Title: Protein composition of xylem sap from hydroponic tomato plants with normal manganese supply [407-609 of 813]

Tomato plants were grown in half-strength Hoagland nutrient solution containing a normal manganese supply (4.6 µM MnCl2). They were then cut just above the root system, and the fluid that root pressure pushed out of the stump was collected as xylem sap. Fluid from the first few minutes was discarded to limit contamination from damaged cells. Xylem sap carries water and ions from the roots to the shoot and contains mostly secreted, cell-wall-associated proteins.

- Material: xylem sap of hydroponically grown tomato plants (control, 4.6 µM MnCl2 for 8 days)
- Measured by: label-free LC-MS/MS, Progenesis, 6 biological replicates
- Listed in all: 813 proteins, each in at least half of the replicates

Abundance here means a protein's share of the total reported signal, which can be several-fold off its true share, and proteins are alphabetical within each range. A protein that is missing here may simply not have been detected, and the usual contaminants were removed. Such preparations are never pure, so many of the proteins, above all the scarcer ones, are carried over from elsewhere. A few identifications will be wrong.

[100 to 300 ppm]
- sorbitol related enzyme (Solyc01g006510.3.1)
- UDP-apiose/xylose synthase (AHRD V3.3 *** Q2I2N3_SOLTU) (Solyc01g009420.3.1)
- Plant basic secretory family protein (AHRD V3.3 *** B9GHT3_POPTR) (Solyc01g080790.3.1)
- GDSL esterase/lipase (AHRD V3.3 *** W9R052_9ROSA) (Solyc01g100930.3.1)
- PI-PLC X domain-containing protein (AHRD V3.3 *** A0A0B2PDX2_GLYSO) (Solyc01g107990.3.1)
- nii1 nitrite reductase (Solyc01g108630.3.1)
- ATP synthase subunit beta vacuolar, putative (AHRD V3.3 *-* B9R8F3_RICCO) (Solyc01g111760.3.1)
- Ribosomal protein S19 family protein (AHRD V3.3 *** AT5G09500.1) (Solyc02g082000.3.1)
- Peroxidase (AHRD V3.3 *** K4BA79_SOLLC) (Solyc02g082090.3.1)
- aspartyl protease family protein (Solyc02g083460.3.1)
- Patatin (AHRD V3.3 *** K4BCJ8_SOLLC) (Solyc02g090490.3.1)
- Neutral ceramidase (AHRD V3.3 *** NCASE_ARATH) (Solyc03g006140.3.1)
- 40S ribosomal protein SA (AHRD V3.3 *** K4BEV0_SOLLC) (Solyc03g019780.3.1)
- remorin 1 (Solyc03g025850.3.1)
- Lipid transfer protein (AHRD V3.3 *** S4TID2_GOSHI) (Solyc03g034375.1.1)
- aldehyde dehydrogenase family 2 member B7a (Solyc03g114150.3.1)
- glutamate 1-semialdehyde 2,1-aminomutase (Solyc04g009200.3.1)
- aspartate aminotransferase (AHRD V3.3 *** AT2G22250.3) (Solyc04g054710.3.1)
- Serine hydroxymethyltransferase (AHRD V3.3 *** M1A7K0_SOLTU) (Solyc04g076790.3.1)
- Tubulin alpha chain (AHRD V3.3 *** TBA_PRUDU) (Solyc04g077020.3.1)
- Subtilisin-like protease (AHRD V3.3 *** W9SHY0_9ROSA) (Solyc04g078740.2.1)
- Proteasome subunit alpha type (AHRD V3.3 *** K4BVD8_SOLLC) (Solyc04g080590.3.1)
- Pathogenesis-related thaumatin family protein (AHRD V3.3 *** B9H4Z3_POPTR) (Solyc04g081550.3.1)
- Proteasome subunit beta type (AHRD V3.3 *** A0A0V0HT89_SOLCH) (Solyc05g013820.3.1)
- 26S protease regulatory subunit, putative (AHRD V3.3 *** B9STQ0_RICCO) (Solyc05g018570.3.1)
- Glucan endo-1,3-beta-glucosidase, putative (AHRD V3.3 *** B9SWK2_RICCO) (Solyc05g025500.3.1)
- Chaperonin CPN60, mitochondrial (AHRD V3.3 *** CH60A_ARATH) (Solyc05g053470.3.1)
- 60S acidic ribosomal protein P0 (AHRD V3.3 *** K4C2D6_SOLLC) (Solyc05g054580.3.1)
- Oxidoreductase, zinc-binding dehydrogenase family protein, expressed (AHRD V3.3 *** Q10T48_ORYSJ) (Solyc06g034120.3.1)
- Prefoldin subunit 2 family protein (AHRD V3.3 *** B9HJZ0_POPTR) (Solyc06g053460.2.1)
- Thioredoxin superfamily protein (AHRD V3.3 *-* A0A061FEH2_THECC) (Solyc06g062280.3.1)
- Xylose isomerase (AHRD V3.3 *** A0A0V0IEZ8_SOLCH) (Solyc07g006650.3.1)
- Acetoacetyl-CoA thiolase (AHRD V3.3 *** F5CLC4_CATRO) (Solyc07g045350.3.1)
- Thioredoxin (AHRD V3.3 *** A0A103YK44_CYNCS) (Solyc07g063190.3.1)
- 3,5-epimerase/4-reductase (AHRD V3.3 *** I3SMF8_MEDTR) (Solyc08g080140.3.1)
- N2-acetylornithine aminotransferase (AHRD V3.3 *** A0A0G2SJJ3_SOLLC) (Solyc08g080370.3.1)
- Peptidase M1 family aminopeptidase N (AHRD V3.3 *** A0A072TU77_MEDTR) (Solyc08g081250.3.1)
- Translation initiation factor 2 (AHRD V3.3 *** A0A097PN59_SOLLC) (Solyc08g081900.3.1)
- Inorganic pyrophosphatase (AHRD V3.3 *** A0A124SF20_CYNCS) (Solyc10g047950.2.1)
- Adenylosuccinate synthetase, chloroplastic (AHRD V3.3 *** K4D2S2_SOLLC) (Solyc10g080320.2.1)
- NADH-cytochrome b5 reductase (AHRD V3.3 *** K4D331_SOLLC) (Solyc10g081440.2.1)
- Ribulose bisphosphate carboxylase/oxygenase activase (AHRD V3.3 *** V9IMY5_NICAT) (Solyc10g086580.2.1)
- disease resistance protein (TIR-NBS-LRR class) (AHRD V3.3 *-* AT5G17680.1) (Solyc11g011060.2.1)
- Proteinase inhibitor II (AHRD V3.3 *-* B3F0C1_TOBAC) (Solyc11g020960.2.1)
- xyloglucan endotransglucosylase-hydrolase 6 (Solyc11g066270.2.1)
- T-complex protein 1 subunit beta (AHRD V3.3 *** TCPB_ARATH) (Solyc11g069000.2.1)
- Purple acid phosphatase (AHRD V3.3 *** K4DC68_SOLLC) (Solyc12g009800.2.1)
- Peptide-N4-(N-acetyl-beta-glucosaminyl)asparagine amidase A (AHRD V3.3 *** PNAA_PRUDU) (Solyc12g014270.2.1)

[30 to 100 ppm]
- Acidic 27 kDa endochitinase (CHI17)
- Acidic 26 kDa endochitinase (CHI3)
- Eukaryotic translation initiation factor isoform 4E (eIFiso4E)
- 12-oxophytodienoate reductase 3 (OPR3)
- Pathogenesis-related protein P2 (P32045)
- Ribulose bisphosphate carboxylase small subunit, chloroplastic 2 (RBCS2)
- Small ribosomal subunit protein eS17 (RPS17)
- Eukaryotic aspartyl protease family protein (AHRD V3.3 *** AT3G20015.1) (Solyc00g005000.3.1)
- transaldolase (Solyc00g006800.3.1)
- Enoyl reductase (AHRD V3.3 *** P93062_BRANA) (Solyc01g006450.3.1)
- phenylacetaldehyde reductase PAR2 (Solyc01g008550.4.1)
- Serine/threonine-protein phosphatase (AHRD V3.3 *** G8Z292_SOLLC) (Solyc01g009280.3.1)
- dehydroquinate dehydratase/shikimate:NADP oxidoreductase (Solyc01g067750.3.1)
- Peroxiredoxin (AHRD V3.3 *** Q5JBR7_IPOBA) (Solyc01g079820.3.1)
- Xyloglucan-specific endoglucanase inhibitor protein 2 (AHRD V3.3 *** F1DHN5_SOLTU) (Solyc01g079950.3.1)
- Vacuolar protein sorting-associated protein 62 (AHRD V3.3 *** A0A103Y146_CYNCS) (Solyc01g081620.3.1)
- Transducin/WD40 repeat-like superfamily protein (AHRD V3.3 *** AT1G18830.3) (Solyc01g088020.3.1)
- ras-related protein Rab-1A (Solyc01g090170.3.1)
- NADPH:quinone oxidoreductase (AHRD V3.3 *** AT3G27890.1) (Solyc01g096435.1.1)
- pathogen-induced protein (Solyc01g097270.3.1)
- GDP-mannose 3',5'-epimerase (AHRD V3.3 *** C6K2K9_SOLLC) (Solyc01g097340.3.1)
- LeMA-1 putatve Mg-dependent ATPase 1 (Solyc01g099760.3.1)
- Dihydrolipoyl dehydrogenase (AHRD V3.3 *** A0A103XB80_CYNCS) (Solyc01g100360.3.1)
- ATP-citrate synthase, putative (AHRD V3.3 *** B9RFP8_RICCO) (Solyc01g101040.3.1)
- S-adenosyl-L-methionine synthetase (Solyc01g101060.3.1)
- Glutathione S-transferase (AHRD V3.3 *** A5YRT3_CAPAN) (Solyc01g102660.3.1)
- 40S ribosomal protein S12 (AHRD V3.3 *** K4B1V5_SOLLC) (Solyc01g103800.3.1)
- Lipid transfer protein (AHRD V3.3 *** G7KE52_MEDTR) (Solyc01g105010.3.1)
- Beta-hydroxyacyl-ACP dehydratase (AHRD V3.3 *** F2VYC9_HELAN) (Solyc01g105060.3.1)
- peptidyl-prolyl isomerase FKBP12 (Solyc01g105710.3.1)
- Pathogenesis-related protein 1 (AHRD V3.3 *** E2GEV9_9ROSI) (Solyc01g106620.2.1)
- Fructose-bisphosphate aldolase (AHRD V3.3 *** K4B3P9_SOLLC) (Solyc01g110360.3.1)
- LysM domain GPI-anchored protein (AHRD V3.3 *** G8A1U1_MEDTR) (Solyc01g112080.3.1)
- Fructose-bisphosphate aldolase (AHRD V3.3 *** K4B6C3_SOLLC) (Solyc02g062340.3.1)
- Rad23 UV excision repair protein family (AHRD V3.3 *** AT3G02540.3) (Solyc02g063130.3.1)
- Glycine cleavage system H family protein (AHRD V3.3 *** B9ICP5_POPTR) (Solyc02g068740.3.1)
- LOW QUALITY:Abhydrolase superfamily protein (Solyc02g069800.1.1)
- Clathrin light chain (AHRD V3.3 *** A0A103XF03_CYNCS) (Solyc02g078540.3.1)
- Polyphenol oxidase (AHRD V3.3 *** A0A118JXA6_CYNCS) (Solyc02g078650.3.1)
- Solyc02g079510.3.1
- NAC domain protein, (AHRD V3.3 *** A0A061EDT4_THECC) (Solyc02g081270.3.1)
- Molybdenum cofactor sulfurase family protein (AHRD V3.3 *** AT1G30910.1) (Solyc02g081880.3.1)
- Thioredoxin (AHRD V3.3 *** E2GMW1_VITVI) (Solyc02g084710.3.1)
- Galactose mutarotase-like superfamily protein (AHRD V3.3 *** AT5G66530.3) (Solyc02g085100.3.1)
- Succinate dehydrogenase [ubiquinone] flavoprotein subunit, mitochondrial (AHRD V3.3 *** K4BB47_SOLLC) (Solyc02g085350.3.1)
- Ribosomal L5P family protein (AHRD V3.3 *** AT5G45775.2) (Solyc02g086240.3.1)
- Peptidyl-prolyl cis-trans isomerase, putative (AHRD V3.3 *** B9RUU4_RICCO) (Solyc02g086910.3.1)
- PI-PLC X domain-containing protein (AHRD V3.3 *** W9SGY7_9ROSA) (Solyc02g093210.3.1)
- PI-PLC X domain-containing protein (AHRD V3.3 *** W9RGD5_9ROSA) (Solyc02g093310.3.1)
- succinate dehydrogenase (Solyc02g093680.3.1)
- Pollen Ole e 1 allergen/extensin (AHRD V3.3 *-* A0A103XVX8_CYNCS),Pfam:PF01190 (Solyc02g094330.3.1)
- Peroxidase (AHRD V3.3 *** K4BE93_SOLLC) (Solyc03g006700.3.1)
- Protein phosphatase 2C family protein (AHRD V3.3 *** AT5G53140.2) (Solyc03g007270.3.1)
- defense signal transduction Sgt1-2 (Solyc03g007670.3.1)
- Kunitz-type protease inhibitor (AHRD V3.3 *** Q3S481_SOLTU) (Solyc03g019690.1.1)
- Pin-II type proteinase inhibitor 69 (AHRD V3.3 *** A0A097J9C9_CAPAN) (Solyc03g020040.3.1)
- Xyloglucan endotransglucosylase/hydrolase (AHRD V3.3 *** K4BFF2_SOLLC) (Solyc03g031800.3.1)
- wound/stress protein AY568721 (Solyc03g096460.3.1)
- Solyc03g097290.3.1
- Protein kinase (AHRD V3.3 *** D6N3G3_MALDO) (Solyc03g111670.3.1)
- Elongation factor Tu (AHRD V3.3 *** K4BK69_SOLLC) (Solyc03g112150.1.1)
- Strictosidine synthase-like protein, putative (AHRD V3.3 *** G7JT39_MEDTR) (Solyc03g114560.2.1)
- Carbamoyl-phosphate synthase small chain (AHRD V3.3 *** A0A0B0PDS6_GOSAR) (Solyc03g115630.3.1)
- Glycyl-tRNA synthetase family protein (AHRD V3.3 *** B9GMU1_POPTR) (Solyc03g118170.3.1)
- 3-hydroxyisobutyrate dehydrogenase, putative (AHRD V3.3 *** B9S5X5_RICCO) (Solyc03g121720.2.1)
- D-3-phosphoglycerate dehydrogenase (AHRD V3.3 *** K4BN81_SOLLC) (Solyc03g123830.3.1)
- Pectin lyase-like superfamily protein (AHRD V3.3 *** AT1G23460.1) (Solyc04g025440.3.1)
- Protein disulfide-isomerase (AHRD V3.3 *** K4BRS2_SOLLC) (Solyc04g049450.3.1)
- annexin p35 (Solyc04g055170.3.1)
- Abscicic acid stress ripening 1 (Solyc04g071610.3.1)
- Beta-D-xylosidase (AHRD V3.3 *** H1AC33_SOLLC) (Solyc04g072860.3.1)
- Solyc04g076060.3.1
- Gamma carbonic anhydrase-like protein (AHRD V3.3 *** I3SYK2_MEDTR) (Solyc04g080570.3.1)
- pre-pro-cysteine proteinase (Solyc04g080960.3.1)
- Nucleic acid-binding, OB-fold (AHRD V3.3 *** A0A103XVT7_CYNCS) (Solyc05g005510.3.1)
- UDP-glucose:protein transglucosylase-like protein (Solyc05g012070.3.1)
- Nuclear transport factor 2 (AHRD V3.3 *** NTF2_ARATH) (Solyc05g015630.3.1)
- phosphoglycerate mutase family protein (Solyc05g050800.3.1)
- Actin (AHRD V3.3 *** ACT1_TOBAC) (Solyc05g054480.3.1)
- Beta-hexosaminidase (AHRD V3.3 *** E6Y3A5_SOLLC) (Solyc05g054710.3.1)
- Proteasome subunit beta type (AHRD V3.3 *** K4C2U0_SOLLC) (Solyc05g056160.3.1)
- 50S ribosomal protein L14 (AHRD V3.3 *** A0A0K9PMD0_ZOSMR) (Solyc06g008170.3.1)
- Glutathione S-transferase (AHRD V3.3 *** A5YWI8_SOLCO) (Solyc06g009020.2.1)
- Remorin (AHRD V3.3 *** REMO_SOLTU) (Solyc06g035920.3.1)
- iron superoxide dismutase (Solyc06g048410.3.1)
- Glycine cleavage system protein H (AHRD V3.3 *** A9PG07_POPTR) (Solyc06g061070.3.1)
- Adenylate kinase (AHRD V3.3 *** G7JRB1_MEDTR) (Solyc06g065270.3.1)
- Glycerophosphoryl diester phosphodiesterase family protein (AHRD V3.3 *** A0A072URQ0_MEDTR) (Solyc06g069470.3.1)
- 60S ribosomal protein l9 (AHRD V3.3 *** E5GBD5_CUCME) (Solyc06g073310.3.1)
- phospholipid hydroperoxide glutathione peroxidase (Solyc06g073460.3.1)
- proliferating cell nuclear antigen (Solyc06g076660.3.1)
- Pyridoxal biosynthesis protein PDX1-like protein (AHRD V3.3 *** T2DNB9_PHAVU) (Solyc06g081980.1.1)
- Peroxidase (AHRD V3.3 *-* K4CAA1_SOLLC) (Solyc06g082420.3.1)
- Nuclear transport factor 2 family protein with RNA binding domain, putative isoform 2 (AHRD V3.3 *** A0A061DMC0_THECC) (Solyc06g083300.3.1)
- Glutaredoxin family protein (AHRD V3.3 *** AT4G28730.1) (Solyc06g083690.3.1)
- Ribonuclease (AHRD V3.3 *** Q41722_ZINVI) (Solyc07g006570.3.1)
- Non-symbiotic hemoglobin 1 (AHRD V3.3 *** HBL1_GOSHI) (Solyc07g008240.3.1)
- Purple acid phosphatase (AHRD V3.3 *** K4CBX4_SOLLC) (Solyc07g008560.3.1)
- Aspartate aminotransferase (AHRD V3.3 *** M1B9T8_SOLTU) (Solyc07g032740.3.1)
- Protein disulfide isomerase family (AHRD V3.3 *** A9CPA7_SOYBN) (Solyc07g049450.3.1)
- ADP-glucose pyrophosphorylase small subunit (Solyc07g056140.3.1)
- inducible plastid-lipid associated protein (Solyc07g064590.3.1)
- Rab GDP dissociation inhibitor (AHRD V3.3 *** C0LSK7_NICBE) (Solyc08g015860.3.1)
- Importin subunit alpha (AHRD V3.3 *** K4CK49_SOLLC) (Solyc08g041890.3.1)
- PITH domain-containing protein 1 (AHRD V3.3 *** A0A0B2SR38_GLYSO) (Solyc08g065640.3.1)
- polyphenol oxidase precursor (Solyc08g074620.3.1)
- polyphenol oxidase precursor (Solyc08g074683.1.1)
- Phosphoribulokinase (AHRD V3.3 *** K4CMY9_SOLLC) (Solyc08g076220.3.1)
- Isocitrate dehydrogenase (Solyc08g077920.3.1)
- Thaumatin-like protein (AHRD V3.3 *** TLP_ACTDE) (Solyc08g080585.1.1)
- Pathogenesis-related protein 1 (AHRD V3.3 *** Q75QH2_CAPCH) (Solyc09g006010.2.1)
- Indole-3-acetic acid-induced protein ARG7 (AHRD V3.3 --* A0A0B2SIY6_GLYSO) (Solyc09g020070.2.1)
- Chaperonin CPN60, mitochondrial (AHRD V3.3 *** CH60A_ARATH) (Solyc09g091180.3.1)
- Selenium binding family protein (AHRD V3.3 *** B9GFI5_POPTR) (Solyc09g092430.3.1)
- Coproporphyrinogen III oxidase (AHRD V3.3 *** AT1G03475.1) (Solyc10g005110.3.1)
- DNA damage-inducible protein 1 (AHRD V3.3 *** A0A0B2RHB2_GLYSO) (Solyc10g005890.3.1)
- NAD-dependent epimerase/dehydratase family protein (AHRD V3.3 *** AT1G53500.1) (Solyc10g007480.3.1)
- Prohibitin, putative (AHRD V3.3 *** B9RVS2_RICCO) (Solyc10g008140.3.1)
- Leucine-rich repeat receptor-like protein kinase family (AHRD V3.3 *** A0A0K9PL83_ZOSMR) (Solyc10g050110.1.1)
- Adenylyl cyclase-associated protein (AHRD V3.3 *** K4D0T6_SOLLC) (Solyc10g051340.2.1)
- Chitinase (AHRD V3.3 *** B9VRK7_CAPAN) (Solyc10g055820.2.1)
- glutamate dehydrogenase (Solyc10g078550.3.1)
- Tubulin beta chain (AHRD V3.3 *** TBB_HORVU) (Solyc10g080940.2.1)
- Proteasome subunit alpha type (AHRD V3.3 *** K4D300_SOLLC) (Solyc10g081130.2.1)
- S-adenosylmethionine synthase (AHRD V3.3 *** A0A0V0IPC3_SOLCH) (Solyc10g083970.1.1)
- Actin (AHRD V3.3 *** ACT_GOSHI) (Solyc11g005330.2.1)
- Pectinesterase inhibitor (AHRD V3.3 *** A0A103Y9H8_CYNCS) (Solyc11g005820.1.1)
- 14-3-3 protein 1 (Solyc11g010470.2.1)
- glutamine synthetase (Solyc11g011380.2.1)
- LOW QUALITY:Eukaryotic aspartyl protease family protein (AHRD V3.3 *** AT1G66180.1) (Solyc11g011440.1.1)
- NADH-ubiquinone dehydrogenase (AHRD V3.3 *** AT5G37510.1) (Solyc11g011470.2.1)
- Glutamate decarboxylase (AHRD V3.3 *** B1Q3F1_SOLLC) (Solyc11g011920.2.1)
- Acyl-protein thioesterase, putative (AHRD V3.3 *** G7JKH0_MEDTR) (Solyc11g012070.2.1)
- Gamma-glutamylcyclotransferase (AHRD V3.3 *** K4D695_SOLLC) (Solyc11g012910.2.1)
- Cytochrome b-c1 complex subunit Rieske, mitochondrial (AHRD V3.3 *** UCRI_SOLTU) (Solyc11g039840.2.1)
- UDP-apiose/xylose synthase (AHRD V3.3 *** Q2I2N3_SOLTU) (Solyc11g066720.2.1)
- UPF0587 protein C1orf123-like protein (AHRD V3.3 *** A0A0B2Q6L6_GLYSO) (Solyc11g070050.2.1)
- ATP synthase subunit d, mitochondrial (AHRD V3.3 *** A0A0B2NZE9_GLYSO) (Solyc11g072450.2.1)
- Glutelin type-A 2 (AHRD V3.3 *** A0A199V5M8_ANACO) (Solyc11g073200.2.1)
- alpha - ketoglutarate dehydrogenase subunit E2 (Solyc12g005080.2.1)
- ABIL1-like protein (AHRD V3.3 *** B7FL53_MEDTR) (Solyc12g007160.2.1)
- Lactoylglutathione lyase (AHRD V3.3 *** A0A059CVI9_EUCGR) (Solyc12g007310.2.1)
- Pyruvate dehydrogenase E1 component subunit alpha (AHRD V3.3 *** K4DC28_SOLLC) (Solyc12g009400.2.1)
- pathogenesis-related family protein (AHRD V3.3 *** AT1G78780.5) (Solyc12g014310.2.1)
- glucose-6-phosphate isomerase DQ451687 (Solyc12g014380.2.1)
- Rab GDP dissociation inhibitor (AHRD V3.3 *** C0LSK7_NICBE) (Solyc12g017570.2.1)
- 40S ribosomal protein S19-like (AHRD V3.3 *** Q2VCJ6_SOLTU) (Solyc12g039120.2.1)
- Dihydroxy-acid dehydratase (AHRD V3.3 *** A0A1D1YZH9_9ARAE) (Solyc12g043020.2.1)
- Solyc12g043110.2.1
- Eukaryotic aspartyl protease family protein (AHRD V3.3 *** A0A061FET5_THECC) (Solyc12g087940.2.1)
- Polyadenylate-binding protein (AHRD V3.3 *** K4DGU3_SOLLC) (Solyc12g088720.2.1)
- UPF0047 protein YjbQ (AHRD V3.3 *** A0A199VB71_ANACO) (Solyc12g095770.2.1)
- 40S ribosomal protein S10-like (AHRD V3.3 *** Q2XPV4_SOLTU) (Solyc12g096540.2.1)
- Dihydrolipoyl dehydrogenase (AHRD V3.3 *** K4DHT1_SOLLC) (Solyc12g099100.2.1)
- Invertase inhibitor (AHRD V3.3 *** I1VR17_SOLTU) (Solyc12g099200.2.1)